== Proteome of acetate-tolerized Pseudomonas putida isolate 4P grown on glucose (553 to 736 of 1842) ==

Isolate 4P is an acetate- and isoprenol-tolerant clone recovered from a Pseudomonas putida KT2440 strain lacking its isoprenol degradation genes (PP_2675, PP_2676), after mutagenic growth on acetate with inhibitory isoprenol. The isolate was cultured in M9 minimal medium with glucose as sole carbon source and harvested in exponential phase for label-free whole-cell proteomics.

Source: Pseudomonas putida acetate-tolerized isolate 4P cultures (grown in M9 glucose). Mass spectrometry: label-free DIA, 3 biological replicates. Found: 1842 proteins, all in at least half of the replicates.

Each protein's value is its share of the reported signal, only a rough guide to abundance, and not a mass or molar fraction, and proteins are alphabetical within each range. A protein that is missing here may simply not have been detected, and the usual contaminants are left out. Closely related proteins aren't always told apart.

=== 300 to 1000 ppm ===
gene_name	description
aapJ	General amino acid ABC transporter, periplasmic binding protein
atpC	ATP synthase epsilon chain
bamD	Outer membrane protein assembly factor BamD
bfr	Ferroxidase
crc	Catabolite repression control protein
dnaE	DNA-directed DNA polymerase
fadD	Long-chain-fatty-acid-CoA ligase
ftsK	DNA translocase FtsK
ftsY	Signal recognition particle receptor FtsY
gcd	Glucose dehydrogenase (Pyrroloquinoline-quinone)
glk	Glucokinase
hemE	Uroporphyrinogen decarboxylase
iscU	Iron-sulfur cluster assembly scaffold protein IscU
murC	UDP-N-acetylmuramate--L-alanine ligase
oprH	Outer membrane protein H1
PP_0167	Toxin secretion ATP-binding protein
PP_0750	Aminopeptidase
PP_0763	Medium-chain-fatty-acid CoA ligase
PP_0885	Dipeptide ABC transporter, periplasmic peptide-binding protein
PP_1081	Glutaredoxin
PP_1893	Acyl-CoA dehydrogenase, putative
PP_3095	Chaperone-associated ATPase, putative
PP_3491	Enoly-coenzyme A hydratase/isomerase family protein
PP_3754	Beta-ketothiolase
PP_4798	Membrane-bound lytic murein transglycosylase, putative
proC-2	Pyrroline-5-carboxylate reductase
ribBA-1	3,4-dihydroxy-2-butanone 4-phosphate synthase
rlmN	Dual-specificity RNA methyltransferase RlmN
sdhD	Succinate dehydrogenase, hydrophobic membrane anchor protein
ubiE	Ubiquinone/menaquinone biosynthesis C-methyltransferase UbiE
xpt	Xanthine phosphoribosyltransferase

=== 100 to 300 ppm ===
gene	name
algB	Alginate biosynthesis transcriptional regulatory protein AlgB
anr	Transcriptional regulator Anr
argA	Amino-acid acetyltransferase
aroC	Chorismate synthase
atpB	ATP synthase subunit a
atpE	ATP synthase subunit c
betA	Oxygen-dependent choline dehydrogenase
betB	Betaine aldehyde dehydrogenase
braF	Branched-chain amino acid ABC transporter, ATP-binding protein
cstA	Carbon starvation protein CstA
cumA	Multicopper oxidase
cysB	Transcriptional regulator CysB
cysG	Siroheme synthase
dapF-1	Diaminopimelate epimerase
dbpA	ATP-dependent RNA helicase DbpA
dcd	dCTP deaminase
dnaB	Replicative DNA helicase
dnaX	DNA polymerase III, gamma and tau subunits
fabA	3-hydroxydecanoyl-[acyl-carrier-protein] dehydratase
fadB	Fatty acid oxidation complex subunit alpha
fadB1x	Enoyl-CoA hydratase/isomerase FadB1x
folE1	GTP cyclohydrolase 1 1
fruB	Phosphotransferase system, fructose-specific EI/HPr/EIIA components
fruR	Fructose transport system repressor FruR
fumC	Fumarate hydratase class II
fumC-1	Fumarate hydratase class II
fur	Transcriptional regulator Fur
glgX	Glycogen operon protein GlgX homolog
glnD	Bifunctional uridylyltransferase/uridylyl-removing enzyme
gloA	Lactoylglutathione lyase
gltR-2	DNA-binding response regulator GltR
glxR	2-hydroxy-3-oxopropionate reductase
gnd	6-phosphogluconate dehydrogenase
gpsA	Glycerol-3-phosphate dehydrogenase [NAD(P)+]
gshB	Glutathione synthetase
hemB-1	Delta-aminolevulinic acid dehydratase
hexR	HTH-type transcriptional regulator HexR
hisB	Imidazoleglycerol-phosphate dehydratase
hprA	Glycerate dehydrogenase
hslV	ATP-dependent protease subunit HslV
ilvA-1	L-threonine dehydratase
ispH	4-hydroxy-3-methylbut-2-enyl diphosphate reductase
kdsA1	2-dehydro-3-deoxyphosphooctonate aldolase 1
kdsB	3-deoxy-manno-octulosonate cytidylyltransferase
lpxA	Acyl-[acyl-carrier-protein]--UDP-N-acetylglucosamine O-acyltransferase
lysA-1	Diaminopimelate decarboxylase
map	Methionine aminopeptidase
metY	O-acetylhomoserine sulfhydrylase
mmsB	3-hydroxyisobutyrate dehydrogenase
moaB-1	Molybdenum cofactor biosynthesis protein B
msbA	ATP-dependent lipid A-core flippase
mupP	N-acetylmuramic acid 6-phosphate phosphatase
murF	UDP-N-acetylmuramoyl-tripeptide--D-alanyl-D-alanine ligase
ndh	NADH dehydrogenase
nuoI	NADH-quinone oxidoreductase subunit I
omlA	Outer membrane protein assembly factor BamE
panC	Pantothenate synthetase
parE	DNA topoisomerase 4 subunit B
petC	Ubiquinol--cytochrome c reductase, cytochrome c1
potF-1	Putrescine ABC transporter, periplasmic putrescine-binding protein
ppc	Phosphoenolpyruvate carboxylase
PP_0282	Amino acid ABC transporter, periplasmic amino acid-binding protein
PP_0321	L-threonine aldolase
PP_0370	Acyl-CoA dehydrogenase family protein
PP_0564	DUF2333 family protein
PP_0566	Translation initiation factor SUI1
PP_0574	DNA-binding response regulator, LuxR family
PP_0591	Adenine deaminase
PP_0596	Beta-alanine--pyruvate transaminase
PP_0711	Hydrolase, isochorismatase family
PP_0806	Surface adhesion protein, putative
PP_0852	Transcriptional regulator, Cro/CI family
PP_0957	Arabinose 5-phosphate isomerase
PP_1016	Sugar ABC transporter, permease protein
PP_1098	ATP-binding protein, Mrp/Nbp35 family
PP_1113	Pyridoxal-phosphate dependent enzyme family protein
PP_1134	FAD-dependent protein C-terminal domain-containing protein
PP_1230	DUF945 domain-containing protein
PP_1245	SH3b domain-containing protein
PP_1322	Lipoprotein, putative
PP_1347	Glutathione S-transferase family protein
PP_1352	Nucleotide-binding protein PP_1352
PP_1389	Oxaloacetate decarboxylase
PP_1423	tRNA-modifying protein YgfZ
PP_1488	Methyl-accepting chemotaxis transducer
PP_1795	Uncharacterized protein
PP_1845	Enoyl-CoA hydratase/isomerase family protein
PP_1872	Aminotransferase, class I
PP_1895	ABC transporter, ATP-binding protein
PP_1908	Peptidase, putative
PP_2007	P-47-related protein
PP_2105	DUF883 domain-containing protein
PP_2152	Glycerophosphoryl diester phosphodiesterase, putative
PP_2292	Uncharacterized protein
PP_2325	2-dehydropantoate 2-reductase
PP_2355	Response regulator
PP_2364	Peptidase M14 domain-containing protein
PP_2370	DUF934 domain-containing protein
PP_2867	Pyridine nucleotide-disulphide oxidoreductase family protein
PP_2932	Amidase family protein
PP_3108	Rhs-related protein
PP_3127	Exopolysaccharide transport protein, putative
PP_3384	Gluconate 2-dehydrogenase gamma subunit
PP_3496	Endoribonuclease L-PSP
PP_3705	Uncharacterized protein
PP_3706	ATP-grasp fold RimK-type domain-containing protein
PP_3707	DUF6602 domain-containing protein
PP_3761	Sensor histidine kinase/response regulator
PP_3957	Choline/carnitine/betaine transporter family protein
PP_4147	Peptide ABC transporter, periplamic peptide-binding protein
PP_4259	Iron-sulfur cluster-binding protein
PP_4283	Transcriptional regulator, GntR family
PP_4379	3-oxoacyl-(Acyl-carrier-protein) synthase III
PP_4506	Nitroreductase family protein
PP_4545	3-oxoacyl-(Acyl-carrier-protein) synthase III, putative
PP_4570	Aspartyl/asparaginy/proline hydroxylase domain-containing protein
PP_4573	ATPase, AAA family
PP_4646	Ferredoxin--NADP+ reductase, putative
PP_4696	Nitrogen regulation protein NR(I)
PP_4704	DUF748 domain-containing protein
PP_4789	Metal ion transporter, putative
PP_4862	Oxidoreductase, short chain dehydrogenase/reductase family
PP_4867	Branched-chain amino acid ABC transporter, periplasmic amino acid-binding protein
PP_5084	Penicillin-binding protein
PP_5201	UPF0149 protein PP_5201
PP_5283	Periplasmic dipeptide-binding protein, putative
PP_5304	Lipoprotein, putative
PP_5309	Transcriptional regulator, LysR family
PP_5324	Response regulator
PP_5353	Tim44-like domain-containing protein
PP_5393	Metal-binding chaperone
prpB	2-methylisocitrate lyase
ptxS	HTH-type transcriptional regulator PtxS
purU-2	Formyltetrahydrofolate deformylase
quiP	Acyl-homoserine lactone acylase QuiP
rbfA	Ribosome-binding factor A
rhdA-2	Sulfurtransferase
rimO	Ribosomal protein uS12 methylthiotransferase RimO
rlmL	Ribosomal RNA large subunit methyltransferase K/L
rpmD	Large ribosomal subunit protein uL30
rpoS	RNA polymerase sigma factor RpoS
rsmI	Ribosomal RNA small subunit methyltransferase I
selA	L-seryl-tRNA(Sec) selenium transferase
thiG	Thiazole synthase
thrB	Homoserine kinase
tldD	TldD protein
trx-1	Thioredoxin
ttgA	Probable efflux pump periplasmic linker TtgA
ubiG	Ubiquinone biosynthesis O-methyltransferase
vacJ	VacJ lipoprotein
xanA	Phosphomannomutase
xenB	Xenobiotic reductase B
zapE	Cell division protein ZapE